## Sus scrofa FILIP1 – filamin A interacting protein 1

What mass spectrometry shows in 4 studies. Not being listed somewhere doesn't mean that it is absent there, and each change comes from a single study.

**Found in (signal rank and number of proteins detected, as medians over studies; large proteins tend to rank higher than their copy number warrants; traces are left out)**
- left ventricle: rank 1100 of 5000 (1 study)
- right ventricle: rank 1300 of 5000 (1 study)
- right atrium: rank 1400 of 5200 (1 study)
- left atrium: rank 1500 of 5200 (1 study)
- heart: rank 1200 of 2400 (1 study)
- longissimus dorsi muscle: rank 2800 of 5100 (1 study)
- endometrium: rank 3300 of 5100 (1 study)